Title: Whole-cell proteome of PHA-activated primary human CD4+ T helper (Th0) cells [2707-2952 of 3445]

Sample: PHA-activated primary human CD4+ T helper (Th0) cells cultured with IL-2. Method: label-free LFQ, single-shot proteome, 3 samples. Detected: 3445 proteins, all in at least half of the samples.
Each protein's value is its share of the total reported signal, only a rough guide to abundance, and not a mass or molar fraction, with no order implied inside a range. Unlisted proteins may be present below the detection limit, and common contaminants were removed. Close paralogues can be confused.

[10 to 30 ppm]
* ACACA [Q13085]
* ACBD3 [Q9H3P7]
* ACO1 [P21399]
* ACTR1A [P61163]
* AIDA [Q96BJ3]
* ALDH1B1 [P30837]
* ALDH3A2 [P51648]
* ALKBH5 [Q6P6C2]
* AMDHD2 [Q9Y303]
* ANAPC7 [Q9UJX3]
* AP2S1 [P53680]
* AP3S1 [Q92572]
* APCS [P02743]
* APOBEC3C [Q9NRW3]
* APOL3 [O95236]
* ARFGAP3 [Q9NP61]
* ARFIP1 [P53367]
* ARID3B [Q8IVW6]
* ATP6AP1 [Q15904]
* ATPAF1 [Q5TC12]
* BCKDHA [P12694]
* BIRC6 [Q9NR09]
* BORCS6 [Q96GS4]
* BUD13 [Q9BRD0]
* C19orf53 [Q9UNZ5]
* C2CD5 [Q86YS7]
* CASP6 [P55212]
* CBL [P22681]
* CCDC144A/CCDC144CP [A2RUR9]
* CCDC71L [Q8N9Z2]
* CCDC86 [Q9H6F5]
* CCNK [O75909]
* CD46 [P15529]
* CDC42SE2 [Q9NRR3]
* CDK5 [Q00535]
* CDS2 [O95674]
* CEP135 [Q66GS9]
* CHD2 [O14647]
* CHD3 [Q12873]
* CHMP2A [O43633]
* CHTF18 [Q8WVB6]
* CMSS1 [Q9BQ75]
* COLGALT1 [Q8NBJ5]
* COMMD9 [Q9P000]
* COPG2 [Q9UBF2]
* COPS7A [Q9UBW8]
* CPT2 [P23786]
* CRYZL1 [O95825]
* CWC15 [Q9P013]
* DCTN6 [O00399]
* DDX56 [Q9NY93]
* DGKZ [Q13574]
* DHX29 [Q7Z478]
* DNAJC17 [Q9NVM6]
* DNAJC3 [Q13217]
* DTNBP1 [Q96EV8]
* DUSP11 [O75319]
* EDC3 [Q96F86]
* EPB41L2 [O43491]
* EXOSC2 [Q13868]
* EXOSC6 [Q5RKV6]
* FAF2 [Q96CS3]
* FAM91A1 [Q658Y4]
* FBXO7 [Q9Y3I1]
* FHIP2A [Q5W0V3]
* FIS1 [Q9Y3D6]
* FOCAD [Q5VW36]
* FOXK1 [P85037]
* FTO [Q9C0B1]
* GCHFR [P30047]
* GEMIN4 [P57678]
* GGH [Q92820]
* GIMAP6 [Q6P9H5]
* GINS4 [Q9BRT9]
* GIPC1 [O14908]
* GLIPR2 [Q9H4G4]
* GLTP [Q9NZD2]
* GMPR2 [Q9P2T1]
* GNL2 [Q13823]
* GOLGA2 [Q08379]
* GOLGA5 [Q8TBA6]
* GOSR2 [O14653]
* GPATCH8 [Q9UKJ3]
* GSKIP [Q9P0R6]
* GSTM4 [Q03013]
* GTF3C3 [Q9Y5Q9]
* H6PD [O95479]
* HABP2 [Q14520]
* HACD3 [Q9P035]
* HDAC7 [Q8WUI4]
* HDHD2 [Q9H0R4]
* HEATR5B [Q9P2D3]
* HLA-DQA1 [P01909]
* HMBS [P08397]
* HMGCS1 [Q01581]
* HTATIP2 [Q9BUP3]
* ILVBL [A1L0T0]
* INTS1 [Q8N201]
* INTS13 [Q9NVM9]
* IPO11 [Q9UI26]
* IPO8 [O15397]
* ISY1 [Q9ULR0]
* ITPR3 [Q14573]
* KDM1A [O60341]
* KIAA1143 [Q96AT1]
* KRI1 [Q8N9T8]
* LCMT1 [Q9UIC8]
* LGALS8 [O00214]
* LRWD1 [Q9UFC0]
* LY75 [O60449]
* MAK16 [Q9BXY0]
* MAN2A1/MAN2A2 [Q16706]
* MAPK13 [O15264]
* MAPK3 [P27361]
* MED15 [Q96RN5]
* MEPCE [Q7L2J0]
* MIA2 [Q96PC5]
* MICAL1 [Q8TDZ2]
* MLKL [Q8NB16]
* MPG [P29372]
* MPHOSPH6 [Q99547]
* MPP1 [Q00013]
* MPST [P25325]
* MRPL13 [Q9BYD1]
* MRPL3 [P09001]
* MRPL4 [Q9BYD3]
* MRPL45 [Q9BRJ2]
* MRPL47 [Q9HD33]
* MRPS14 [O60783]
* MRPS25 [P82663]
* MRPS35 [P82673]
* MTOR [P42345]
* MTX2 [O75431]
* N4BP1 [O75113]
* NAGA [P17050]
* NAPSA [O96009]
* NARS2 [Q96I59]
* NAXE [Q8NCW5]
* NCAPD3 [P42695]
* NCBP3 [Q53F19]
* NCF4 [Q15080]
* NDUFB5 [O43674]
* NDUFS8 [O00217]
* NDUFV3 [P56181]
* NFS1 [Q9Y697]
* NIF3L1 [Q9GZT8]
* NMRAL1 [Q9HBL8]
* NMT2 [O60551]
* NOB1 [Q9ULX3]
* NOL11 [Q9H8H0]
* NOMO1/NOMO2/NOMO3 [Q15155]
* NSD2 [O96028]
* NTPCR [Q9BSD7]
* NUB1 [Q9Y5A7]
* NUFIP2 [Q7Z417]
* OSBPL3 [Q9H4L5]
* PAG1 [Q9NWQ8]
* PARP10 [Q53GL7]
* PARP12 [Q9H0J9]
* PATL1 [Q86TB9]
* PCYOX1 [Q9UHG3]
* PDHX [O00330]
* PDP1 [Q9P0J1]
* PDPR [Q8NCN5]
* PEX16 [Q9Y5Y5]
* PGGT1B [P53609]
* PIK3C2A [O00443]
* PIK3R4 [Q99570]
* PINX1/SOX7 [Q96BK5]
* PLCL2 [Q9UPR0]
* POFUT1 [Q9H488]
* POLR2L [P62875]
* PPIG [Q13427]
* PPM1F [A8MX49]
* PRKAG1 [P54619]
* PSMD10 [O75832]
* PTER [Q96BW5]
* PTPN2 [P17706]
* PUS7 [Q96PZ0]
* PWP2 [Q15269]
* PYCR3 [Q53H96]
* QNG1 [Q5T6V5]
* RBM38/RBM24 [Q9H0Z9]
* RDH14 [Q9HBH5]
* RHEB [Q15382]
* RHOF [Q9HBH0]
* RHOT1 [Q8IXI2]
* RIGI [O95786]
* RRAGC/RRAGD [Q9HB90]
* RRP8 [O43159]
* SAP130 [Q9H0E3]
* SARS2 [Q9NP81]
* SCRIB [Q14160]
* SELENOF [O60613]
* SELENOK [Q9Y6D0]
* SIPA1 [Q96FS4]
* SIRT2 [Q8IXJ6]
* SKIC2 [Q15477]
* SLC1A5 [Q15758]
* SLC35E1 [Q96K37]
* SPOUT1 [Q5T280]
* SPTLC1 [O15269]
* SSU72 [Q9NP77]
* STAM [Q92783]
* STUB1 [Q9UNE7]
* STX7 [O15400]
* SYNGR2 [O43760]
* TAB2 [Q9NYJ8]
* TACC1 [O75410]
* TAF10 [Q12962]
* TBC1D10B [Q4KMP7]
* TBC1D5 [Q92609]
* TBL3 [Q12788]
* TELO2 [Q9Y4R8]
* TIGAR [Q9NQ88]
* TIMM10 [P62072]
* TM9SF3 [Q9HD45]
* TMED5 [Q9Y3A6]
* TMEM205 [Q6UW68]
* TNPO2 [O14787]
* TPRKB [Q9Y3C4]
* TRABD [Q9H4I3]
* TRAPPC6B [Q86SZ2]
* TREX1 [Q9NSU2]
* TRIAP1 [O43715]
* TRIM26 [Q12899]
* TRIM33 [Q9UPN9]
* TRIO [O75962]
* TTI2 [Q6NXR4]
* TWF1 [Q12792]
* UAP1 [Q16222]
* UBE2R2 [Q712K3]
* UCK2 [Q9BZX2]
* USP4 [Q13107]
* VAMP3 [Q15836]
* VPS11 [Q9H270]
* VTI1B [Q9UEU0]
* WDR26 [Q9H7D7]
* WDR33 [Q9C0J8]
* WDR37 [Q9Y2I8]
* WDR55 [Q9H6Y2]
* WDR74 [Q6RFH5]
* ZBTB7B [O15156]
* ZFP91 [Q96JP5]
* ZNF622 [Q969S3]
* ZNRD2 [O60232]